GRAMD2B (GRAM domain containing 2B), Sus scrofa

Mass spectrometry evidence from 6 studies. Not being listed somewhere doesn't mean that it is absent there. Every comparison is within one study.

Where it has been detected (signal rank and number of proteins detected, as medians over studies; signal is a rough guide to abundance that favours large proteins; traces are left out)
jejunum | rank 1700 of 3500 (1 study)
granulosa cells | rank 2100 of 3100 (1 study)
right ventricle | rank 2900 of 5000 (1 study)
left ventricle | rank 3100 of 5000 (1 study)
left atrium | rank 3200 of 5200 (1 study)
endometrium | rank 3200 of 5100 (1 study)
right atrium | rank 3300 of 5200 (1 study)
pancreas | rank 4700 of 6900 (1 study)
pancreatic ductal organoids | rank 5600 of 8300 (1 study)